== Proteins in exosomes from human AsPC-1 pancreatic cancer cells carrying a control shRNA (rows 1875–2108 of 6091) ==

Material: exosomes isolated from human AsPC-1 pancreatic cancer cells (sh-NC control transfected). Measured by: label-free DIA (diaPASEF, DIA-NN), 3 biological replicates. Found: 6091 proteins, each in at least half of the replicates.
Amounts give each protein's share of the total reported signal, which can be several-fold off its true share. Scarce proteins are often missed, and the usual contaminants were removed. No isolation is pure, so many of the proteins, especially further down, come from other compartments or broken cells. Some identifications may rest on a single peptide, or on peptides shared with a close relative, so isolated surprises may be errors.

1875. ARL8A ADP-ribosylation factor-like protein 8A | 70 ppm, annotated in: late endosome membrane and lysosome
1876. PCBP3 Poly(rC)-binding protein 3 | 70 ppm, annotated in: cytoplasm
1877. PHPT1 14 kDa phosphohistidine phosphatase | 70 ppm, annotated in: cytoplasm
1878. UQCRC1 Cytochrome b-c1 complex subunit 1, mitochondrial | 70 ppm, annotated in: mitochondrion
1879. QPRT Nicotinate-nucleotide pyrophosphorylase [carboxylating] | 69 ppm
1880. TRIP12 E3 ubiquitin-protein ligase TRIP12 | 69 ppm, annotated in: nucleus and nucleoplasm
1881. ACOT7 Cytosolic acyl coenzyme A thioester hydrolase | 69 ppm, annotated in: cytoplasm and cytosol
1882. TNFRSF21 Tumor necrosis factor receptor superfamily member 21 | 69 ppm, seen in 2 of 3, annotated in: cell membrane
1883. DDX54 ATP-dependent RNA helicase DDX54 | 69 ppm, annotated in: nucleus and nucleolus
1884. SDHA Succinate dehydrogenase [ubiquinone] flavoprotein subunit, mitochondrial | 69 ppm, annotated in: mitochondrion
1885. C3P1 Putative protein C3P1 | 69 ppm
1886. NHERF1 Na(+)/H(+) exchange regulatory cofactor NHE-RF1 | 69 ppm, annotated in: cytoplasm and apical cell membrane
1887. TWF1 Twinfilin-1 | 69 ppm, annotated in: cytoplasm and cytoskeleton
1888. UCHL3 Ubiquitin carboxyl-terminal hydrolase isozyme L3 | 69 ppm, annotated in: cytoplasm
1889. NCBP2 Nuclear cap-binding protein subunit 2 | 69 ppm, annotated in: nucleus and cytoplasm
1890. MOB1B MOB kinase activator 1B | 69 ppm, annotated in: cytoplasm and nucleus
1891. PRPSAP1 Phosphoribosyl pyrophosphate synthase-associated protein 1 | 69 ppm
1892. KPNA1 Importin subunit alpha-5 | 69 ppm, annotated in: cytoplasm and nucleus
1893. SEC23IP SEC23-interacting protein | 69 ppm, annotated in: cytoplasmic vesicle and copii-coated vesicle membrane
1894. SCAMP1 Secretory carrier-associated membrane protein 1 | 69 ppm, annotated in: Golgi and recycling endosome membrane
1895. RAB27B Ras-related protein Rab-27B | 69 ppm, annotated in: membrane and late endosome
1896. OPA1 Dynamin-like GTPase OPA1, mitochondrial | 69 ppm, annotated in: mitochondrion
1897. CRP C-reactive protein | 69 ppm, annotated in: secreted
1898. COX7A2 Cytochrome c oxidase subunit 7A2, mitochondrial | 68 ppm, annotated in: mitochondrion
1899. FKBP5 Peptidyl-prolyl cis-trans isomerase FKBP5 | 68 ppm, annotated in: cytoplasm and nucleus
1900. NRG1 Pro-neuregulin-1, membrane-bound isoform | 68 ppm, annotated in: cell membrane and secreted
1901. GCLC Glutamate--cysteine ligase catalytic subunit | 68 ppm
1902. IFIT3 Interferon-induced protein with tetratricopeptide repeats 3 | 68 ppm, annotated in: cytoplasm and mitochondrion
1903. PREX1 Phosphatidylinositol 3,4,5-trisphosphate-dependent Rac exchanger 1 protein | 68 ppm, annotated in: cytoplasm and cytosol
1904. SRPRA Signal recognition particle receptor subunit alpha | 68 ppm, annotated in: endoplasmic reticulum
1905. PPP2R5D Serine/threonine-protein phosphatase 2A 56 kDa regulatory subunit delta isoform | 68 ppm, annotated in: cytoplasm and nucleus
1906. CPSF7 Cleavage and polyadenylation specificity factor subunit 7 | 68 ppm, annotated in: nucleus and cytoplasm
1907. XAB2 Pre-mRNA-splicing factor SYF1 | 68 ppm, annotated in: nucleus
1908. AKAP11 A-kinase anchor protein 11 | 68 ppm, annotated in: cytoplasm and cytoskeleton
1909. KATNAL2 Katanin p60 ATPase-containing subunit A-like 2 | 68 ppm, annotated in: cytoplasm and cytoskeleton
1910. MNDA Myeloid cell nuclear differentiation antigen | 68 ppm, annotated in: nucleus and cytoplasm
1911. RAB5A Ras-related protein Rab-5A | 68 ppm, annotated in: cell membrane and early endosome membrane
1912. TCOF1 Treacle protein | 68 ppm, annotated in: nucleus and nucleolus
1913. THYN1 Thymocyte nuclear protein 1 | 68 ppm, annotated in: nucleus
1914. EDF1 Endothelial differentiation-related factor 1 | 68 ppm, annotated in: cytoplasm and nucleus
1915. VPS26B Vacuolar protein sorting-associated protein 26B | 68 ppm, annotated in: cytoplasm and membrane
1916. ALYREF THO complex subunit 4 | 68 ppm, annotated in: nucleus and cytoplasm
1917. CPPED1 Serine/threonine-protein phosphatase CPPED1 | 68 ppm, annotated in: cytoplasm
1918. ABCC1 Multidrug resistance-associated protein 1 | 68 ppm, annotated in: cell membrane and basolateral cell membrane
1919. SCAF4 SR-related and CTD-associated factor 4 | 68 ppm, annotated in: nucleus
1920. NAGA Alpha-N-acetylgalactosaminidase | 67 ppm, annotated in: lysosome
1921. UBR4 E3 ubiquitin-protein ligase UBR4 | 67 ppm, annotated in: cytoplasm and cytoskeleton
1922. NT5C 5'(3')-deoxyribonucleotidase, cytosolic type | 67 ppm, annotated in: cytoplasm
1923. GLTP Glycolipid transfer protein | 67 ppm, annotated in: cytoplasm
1924. PLTP Phospholipid transfer protein | 67 ppm, annotated in: secreted and nucleus
1925. RAB9A Ras-related protein Rab-9A | 67 ppm, annotated in: cell membrane and endoplasmic reticulum
1926. JAK1 Tyrosine-protein kinase JAK1 | 67 ppm, annotated in: endomembrane system
1927. API5 Apoptosis inhibitor 5 | 67 ppm, annotated in: nucleus and cytoplasm
1928. TTN Titin | 67 ppm, annotated in: cytoplasm and nucleus
1929. FMOD Fibromodulin | 67 ppm, annotated in: secreted and extracellular space
1930. GAPVD1 GTPase-activating protein and VPS9 domain-containing protein 1 | 67 ppm, annotated in: membrane and endosome
1931. PFDN1 Prefoldin subunit 1 | 67 ppm
1932. COPS5 COP9 signalosome complex subunit 5 | 67 ppm, annotated in: cytoplasm and cytosol
1933. PSIP1 PC4 and SFRS1-interacting protein | 67 ppm, annotated in: nucleus
1934. UBE4B Ubiquitin conjugation factor E4 B | 67 ppm, annotated in: cytoplasm and nucleus
1935. SGTA Small glutamine-rich tetratricopeptide repeat-containing protein alpha | 67 ppm, annotated in: cytoplasm and nucleus
1936. PAIP1 Polyadenylate-binding protein-interacting protein 1 | 67 ppm, annotated in: cytoplasm
1937. PI4KA Phosphatidylinositol 4-kinase alpha | 67 ppm, annotated in: cytoplasm and cell membrane
1938. SAP18 Histone deacetylase complex subunit SAP18 | 67 ppm, annotated in: nucleus and cytoplasm
1939. MOCS3 Adenylyltransferase and sulfurtransferase MOCS3 | 67 ppm, annotated in: cytoplasm and cytosol
1940. TYMP Thymidine phosphorylase | 67 ppm
1941. ACADM Medium-chain specific acyl-CoA dehydrogenase, mitochondrial | 67 ppm, annotated in: mitochondrion
1942. EPS15 Epidermal growth factor receptor substrate 15 | 67 ppm, annotated in: cytoplasm and cell membrane
1943. STAM2 Signal transducing adapter molecule 2 | 67 ppm, annotated in: cytoplasm and early endosome membrane
1944. UBTD1 Ubiquitin domain-containing protein 1 | 67 ppm
1945. HLA-F HLA class I histocompatibility antigen, alpha chain F | 67 ppm, annotated in: cell membrane and early endosome membrane
1946. VPS51 Vacuolar protein sorting-associated protein 51 homolog | 67 ppm, annotated in: Golgi and recycling endosome
1947. DEF6 Differentially expressed in FDCP 6 homolog | 66 ppm, annotated in: cytoplasm and cell membrane
1948. WDR70 WD repeat-containing protein 70 | 66 ppm
1949. FGR Tyrosine-protein kinase Fgr | 66 ppm, annotated in: cell membrane and cell projection
1950. FYN Tyrosine-protein kinase Fyn | 66 ppm, annotated in: cytoplasm and nucleus
1951. RANBP10 Ran-binding protein 10 | 66 ppm, annotated in: cytoplasm and cytosol
1952. UBE2O (E3-independent) E2 ubiquitin-conjugating enzyme | 66 ppm, annotated in: cytoplasm and nucleus
1953. MED10 Mediator of RNA polymerase II transcription subunit 10 | 66 ppm, annotated in: nucleus
1954. PDHA1 Pyruvate dehydrogenase E1 component subunit alpha, somatic form, mitochondrial | 66 ppm, annotated in: mitochondrion
1955. LRCH1 Leucine-rich repeat and calponin homology domain-containing protein 1 | 66 ppm, annotated in: cytoplasm
1956. ECH1 Delta(3,5)-Delta(2,4)-dienoyl-CoA isomerase, mitochondrial | 66 ppm, annotated in: mitochondrion and peroxisome
1957. GSDMD Gasdermin-D | 66 ppm, annotated in: cytoplasm and cytosol
1958. TRMT5 tRNA (guanine(37)-N(1))-methyltransferase | 66 ppm, annotated in: mitochondrion and nucleus
1959. UBE2G2 Ubiquitin-conjugating enzyme E2 G2 | 66 ppm, annotated in: endoplasmic reticulum and lipid droplet
1960. LRRFIP2 Leucine-rich repeat flightless-interacting protein 2 | 66 ppm
1961. GUSB Beta-glucuronidase | 66 ppm, annotated in: lysosome
1962. PKN1 Serine/threonine-protein kinase N1 | 66 ppm, annotated in: cytoplasm and nucleus
1963. RRAGC Ras-related GTP-binding protein C | 66 ppm, annotated in: cytoplasm and nucleus
1964. ITGA7 Integrin alpha-7 | 66 ppm, annotated in: membrane
1965. RRM1 Ribonucleoside-diphosphate reductase large subunit | 66 ppm, annotated in: cytoplasm
1966. WDR44 WD repeat-containing protein 44 | 66 ppm, annotated in: cytoplasm and cytosol
1967. EIF1B Eukaryotic translation initiation factor 1b | 66 ppm
1968. ADRM1 Proteasomal ubiquitin receptor ADRM1 | 65 ppm, annotated in: cytoplasm and nucleus
1969. GID8 Glucose-induced degradation protein 8 homolog | 65 ppm, annotated in: cytoplasm and nucleus
1970. GFUS GDP-L-fucose synthase | 65 ppm
1971. KPNA6 Importin subunit alpha-7 | 65 ppm
1972. PRRC1 Protein PRRC1 | 65 ppm, annotated in: Golgi and cytoplasm
1973. RBMS1 RNA-binding motif, single-stranded-interacting protein 1 | 65 ppm, annotated in: nucleus
1974. GSTK1 Glutathione S-transferase kappa 1 | 65 ppm, annotated in: peroxisome
1975. ARAP1 Arf-GAP with Rho-GAP domain, ANK repeat and PH domain-containing protein 1 | 65 ppm, annotated in: cytoplasm and Golgi
1976. SLC25A1 Tricarboxylate transport protein, mitochondrial | 65 ppm, annotated in: mitochondrion
1977. ATXN3 Ataxin-3 | 65 ppm, annotated in: nucleus and lysosome
1978. GOT1 Aspartate aminotransferase, cytoplasmic | 65 ppm, annotated in: cytoplasm
1979. NOTCH1 Neurogenic locus notch homolog protein 1 | 65 ppm, annotated in: cell membrane and late endosome membrane
1980. IPO4 Importin-4 | 65 ppm, annotated in: cytoplasm and nucleus
1981. COMMD5 COMM domain-containing protein 5 | 65 ppm, annotated in: cytoplasm and nucleus
1982. GGA1 ADP-ribosylation factor-binding protein GGA1 | 65 ppm, annotated in: Golgi and endosome membrane
1983. CARD9 Caspase recruitment domain-containing protein 9 | 65 ppm, annotated in: cytoplasm
1984. SREK1 Splicing regulatory glutamic acid and lysine rich protein 1 | 65 ppm
1985. RAVER1 Ribonucleoprotein, PTB binding 1 | 65 ppm
1986. ETHE1 Persulfide dioxygenase ETHE1, mitochondrial | 65 ppm, annotated in: cytoplasm and nucleus
1987. PPCS Phosphopantothenate--cysteine ligase | 65 ppm
1988. FAM193A Protein FAM193A | 65 ppm
1989. MMP12 Macrophage metalloelastase | 65 ppm, annotated in: secreted and extracellular space
1990. TRAPPC4 Trafficking protein particle complex subunit 4 | 65 ppm, annotated in: postsynaptic cell membrane and Golgi
1991. UFM1 Ubiquitin-fold modifier 1 | 65 ppm, annotated in: nucleus and cytoplasm
1992. SLC38A1 Sodium-coupled neutral amino acid symporter 1 | 65 ppm, annotated in: cell membrane
1993. EXOSC2 Exosome complex component RRP4 | 65 ppm, annotated in: cytoplasm and nucleus
1994. CAPN1 Calpain-1 catalytic subunit | 65 ppm, annotated in: cytoplasm and cell membrane
1995. COPZ1 Coatomer subunit zeta-1 | 65 ppm, annotated in: cytoplasm and Golgi
1996. ARAF Serine/threonine-protein kinase A-Raf | 65 ppm
1997. POP4 Ribonuclease P protein subunit p29 | 65 ppm, annotated in: nucleus and nucleolus
1998. POLR2B DNA-directed RNA polymerase II subunit RPB2 | 65 ppm, annotated in: nucleus
1999. USP8 Ubiquitin carboxyl-terminal hydrolase 8 | 65 ppm, annotated in: cytoplasm and nucleus
2000. CEACAM8 Cell adhesion molecule CEACAM8 | 65 ppm, annotated in: cell membrane and cell surface
2001. HMGCS1 Hydroxymethylglutaryl-CoA synthase, cytoplasmic | 65 ppm, annotated in: cytoplasm
2002. ITPA Inosine triphosphate pyrophosphatase | 64 ppm, annotated in: cytoplasm
2003. PEA15 Astrocytic phosphoprotein PEA-15 | 64 ppm, annotated in: cytoplasm
2004. GABARAPL2 Gamma-aminobutyric acid receptor-associated protein-like 2 | 64 ppm, annotated in: cytoplasmic vesicle and autophagosome
2005. PTPN11 Tyrosine-protein phosphatase non-receptor type 11 | 64 ppm, annotated in: cytoplasm and nucleus
2006. AMPD2 AMP deaminase 2 | 64 ppm
2007. ARHGAP27 Rho GTPase-activating protein 27 | 64 ppm, annotated in: cytoplasm and membrane
2008. SORL1 Sortilin-related receptor | 64 ppm, annotated in: Golgi and endosome membrane
2009. AAK1 AP2-associated protein kinase 1 | 64 ppm, annotated in: cell membrane and membrane
2010. ZNRD2 Protein ZNRD2 | 64 ppm, annotated in: cytoplasm
2011. SPPL2A Signal peptide peptidase-like 2A | 64 ppm, annotated in: late endosome membrane and lysosome
2012. GALM Galactose mutarotase | 64 ppm, annotated in: cytoplasm
2013. SLC39A6 Zinc transporter ZIP6 | 64 ppm, annotated in: cell membrane and cell projection
2014. GALK2 N-acetylgalactosamine kinase | 64 ppm
2015. IDI1 Isopentenyl-diphosphate Delta-isomerase 1 | 64 ppm, annotated in: peroxisome
2016. EXOC7 Exocyst complex component 7 | 64 ppm, annotated in: cytoplasm and cytosol
2017. SLC25A22 Mitochondrial glutamate carrier 1 | 64 ppm, annotated in: mitochondrion
2018. NMD3 60S ribosomal export protein NMD3 | 64 ppm, annotated in: cytoplasm and nucleus
2019. MSTO1 Protein misato homolog 1 | 64 ppm, annotated in: mitochondrion and cytoplasm
2020. GP1BB Platelet glycoprotein Ib beta chain | 64 ppm, annotated in: membrane
2021. FUNDC2 FUN14 domain-containing protein 2 | 63 ppm, annotated in: mitochondrion and nucleus
2022. TOX4 TOX high mobility group box family member 4 | 63 ppm, annotated in: nucleus and chromosome
2023. PAPSS1 Bifunctional 3'-phosphoadenosine 5'-phosphosulfate synthase 1 | 63 ppm
2024. MON2 Protein MON2 homolog | 63 ppm, annotated in: early endosome membrane
2025. SYNGR1 Synaptogyrin-1 | 63 ppm, annotated in: cytoplasmic vesicle and secretory vesicle
2026. ADAMDEC1 ADAM DEC1 | 63 ppm, annotated in: secreted
2027. PSPC1 Paraspeckle component 1 | 63 ppm, annotated in: nucleus and nucleolus
2028. WNK1 Serine/threonine-protein kinase WNK1 | 63 ppm, annotated in: cytoplasm and nucleus
2029. GTF2I General transcription factor II-I | 63 ppm, annotated in: cytoplasm and nucleus
2030. PICALM Phosphatidylinositol-binding clathrin assembly protein | 63 ppm, annotated in: cell membrane and membrane
2031. PTPN2 Tyrosine-protein phosphatase non-receptor type 2 | 63 ppm, annotated in: endoplasmic reticulum and nucleus
2032. GRHPR Glyoxylate reductase/hydroxypyruvate reductase | 63 ppm
2033. VIPAS39 Spermatogenesis-defective protein 39 homolog | 63 ppm, annotated in: cytoplasm and cytoplasmic vesicle
2034. CD99 CD99 antigen | 63 ppm, annotated in: membrane
2035. TECR Very-long-chain enoyl-CoA reductase | 63 ppm, annotated in: endoplasmic reticulum
2036. PLOD1 Procollagen-lysine,2-oxoglutarate 5-dioxygenase 1 | 63 ppm, annotated in: rough endoplasmic reticulum membrane
2037. ZNF22 Zinc finger protein 22 | 63 ppm, annotated in: nucleus
2038. TTLL12 Tubulin--tyrosine ligase-like protein 12 | 62 ppm, annotated in: cytoplasm and midbody
2039. SEC24C Protein transport protein Sec24C | 62 ppm, annotated in: cytoplasmic vesicle and copii-coated vesicle membrane
2040. SLC44A2 Choline transporter-like protein 2 | 62 ppm, annotated in: cell membrane and mitochondrion
2041. AIFM1 Apoptosis-inducing factor 1, mitochondrial | 62 ppm, annotated in: mitochondrion and cytoplasm
2042. AKAP8 A-kinase anchor protein 8 | 62 ppm, annotated in: nucleus and nucleolus
2043. ATXN2 Ataxin-2 | 62 ppm, annotated in: cytoplasm
2044. ABCC3 ATP-binding cassette sub-family C member 3 | 62 ppm, annotated in: basolateral cell membrane and basal cell membrane
2045. UROD Uroporphyrinogen decarboxylase | 62 ppm, annotated in: cytoplasm and cytosol
2046. LRRC57 Leucine-rich repeat-containing protein 57 | 62 ppm, annotated in: membrane
2047. NASP Nuclear autoantigenic sperm protein | 62 ppm, annotated in: cytoplasm and nucleus
2048. ZC3HAV1 Zinc finger CCCH-type antiviral protein 1 | 62 ppm, annotated in: cytoplasm and nucleus
2049. CLINT1 Clathrin interactor 1 | 62 ppm, annotated in: cytoplasm and perinuclear region
2050. PARVB Beta-parvin | 62 ppm, annotated in: cell junction and focal adhesion
2051. NRDC Nardilysin | 62 ppm, annotated in: mitochondrion and cell projection
2052. NUP93 Nuclear pore complex protein Nup93 | 62 ppm, annotated in: nucleus and nuclear pore complex
2053. TRAPPC8 Trafficking protein particle complex subunit 8 | 62 ppm, annotated in: Golgi
2054. IFRD2 Interferon-related developmental regulator 2 | 62 ppm
2055. SEC63 Translocation protein SEC63 homolog | 62 ppm, annotated in: endoplasmic reticulum
2056. KRR1 KRR1 small subunit processome component homolog | 62 ppm, annotated in: nucleus and nucleolus
2057. S100A7L2 Protein S100-A7-like 2 | 62 ppm, seen in 2 of 3
2058. UBASH3B Ubiquitin-associated and SH3 domain-containing protein B | 62 ppm, annotated in: cytoplasm and nucleus
2059. PLOD3 Multifunctional procollagen lysine hydroxylase and glycosyltransferase LH3 | 62 ppm, annotated in: rough endoplasmic reticulum and endoplasmic reticulum
2060. NEMF Ribosome quality control complex subunit NEMF | 62 ppm, annotated in: cytoplasm and cytosol
2061. BZW2 eIF5-mimic protein 1 | 62 ppm, annotated in: cytoplasm
2062. ITGA6 Integrin subunit alpha 6 | 61 ppm
2063. NOMO1 BOS complex subunit NOMO1 | 61 ppm, annotated in: endoplasmic reticulum
2064. GIT2 ARF GTPase-activating protein GIT2 | 61 ppm
2065. QNG1 Queuosine 5'-phosphate N-glycosylase/hydrolase | 61 ppm
2066. AP3S1 AP-3 complex subunit sigma-1 | 61 ppm, annotated in: Golgi and cytoplasmic vesicle membrane
2067. TMEM30A Cell cycle control protein 50A | 61 ppm, annotated in: membrane and cell membrane
2068. DIS3 Exosome complex exonuclease RRP44 | 61 ppm, annotated in: cytoplasm and nucleus
2069. CCDC22 Coiled-coil domain-containing protein 22 | 61 ppm, annotated in: endosome and cytoplasm
2070. POLR1B DNA-directed RNA polymerase I subunit RPA2 | 61 ppm, annotated in: nucleus and nucleolus
2071. SERPING1 Plasma protease C1 inhibitor | 61 ppm, annotated in: secreted
2072. KDM1A Lysine-specific histone demethylase 1A | 61 ppm, annotated in: nucleus and chromosome
2073. PHB2 Prohibitin-2 | 61 ppm, annotated in: mitochondrion and cytoplasm
2074. SAE1 SUMO-activating enzyme subunit 1 | 61 ppm, annotated in: nucleus
2075. ERI3 ERI1 exoribonuclease 3 | 61 ppm
2076. ARL6IP1 ADP-ribosylation factor-like protein 6-interacting protein 1 | 61 ppm, annotated in: endomembrane system and endoplasmic reticulum
2077. IWS1 Protein IWS1 homolog | 61 ppm, annotated in: nucleus
2078. POR NADPH--cytochrome P450 reductase | 61 ppm, annotated in: endoplasmic reticulum
2079. INTS9 Integrator complex subunit 9 | 61 ppm, annotated in: nucleus and cytoplasm
2080. HGF Hepatocyte growth factor | 61 ppm
2081. IKBKB Inhibitor of nuclear factor kappa-B kinase subunit beta | 61 ppm, annotated in: cytoplasm and nucleus
2082. RABGGTB Geranylgeranyl transferase type-2 subunit beta | 61 ppm
2083. RPIA Ribose-5-phosphate isomerase | 61 ppm
2084. LY9 Lymphocyte antigen 9 | 61 ppm
2085. ATRX Transcriptional regulator ATRX | 61 ppm, annotated in: nucleus and chromosome
2086. SFSWAP Splicing factor, suppressor of white-apricot homolog | 61 ppm, annotated in: nucleus
2087. WDR12 Ribosome biogenesis protein WDR12 | 60 ppm, annotated in: nucleus and nucleolus
2088. KCTD12 BTB/POZ domain-containing protein KCTD12 | 60 ppm, annotated in: presynaptic cell membrane and postsynaptic cell membrane
2089. NOB1 RNA-binding protein NOB1 | 60 ppm, annotated in: nucleus
2090. IMMT MICOS complex subunit MIC60 | 60 ppm, annotated in: mitochondrion
2091. SLC12A6 Solute carrier family 12 member 6 | 60 ppm, annotated in: cell membrane and basolateral cell membrane
2092. HSPBP1 Hsp70-binding protein 1 | 60 ppm
2093. ATP6V1F V-type proton ATPase subunit F | 60 ppm, annotated in: cytoplasmic vesicle and secretory vesicle
2094. SIL1 Nucleotide exchange factor SIL1 | 60 ppm, annotated in: endoplasmic reticulum
2095. ASL Argininosuccinate lyase | 60 ppm
2096. ASAH1 Acid ceramidase | 60 ppm, annotated in: lysosome and secreted
2097. RELA Transcription factor p65 | 60 ppm, annotated in: nucleus and cytoplasm
2098. FUBP3 Far upstream element-binding protein 3 | 60 ppm, annotated in: nucleus
2099. ANKHD1 Ankyrin repeat and KH domain-containing protein 1 | 60 ppm, annotated in: cytoplasm
2100. P2RX7 P2X purinoceptor 7 | 60 ppm, annotated in: cell membrane
2101. PHIP PH-interacting protein | 60 ppm, annotated in: nucleus
2102. PHF6 PHD finger protein 6 | 60 ppm, annotated in: nucleus and nucleolus
2103. LRRC47 Leucine-rich repeat-containing protein 47 | 60 ppm
2104. ATP5MF ATP synthase F(0) complex subunit f, mitochondrial | 60 ppm, annotated in: mitochondrion
2105. STK38 Serine/threonine-protein kinase 38 | 60 ppm, annotated in: nucleus and cytoplasm
2106. ARL6IP4 ADP-ribosylation factor-like protein 6-interacting protein 4 | 60 ppm, annotated in: nucleus and nucleolus
2107. SPTAN1 Spectrin alpha chain, non-erythrocytic 1 | 60 ppm, annotated in: cytoplasm and cytoskeleton
2108. PIP4K2C Phosphatidylinositol 5-phosphate 4-kinase type-2 gamma | 60 ppm, annotated in: endoplasmic reticulum and cytoplasm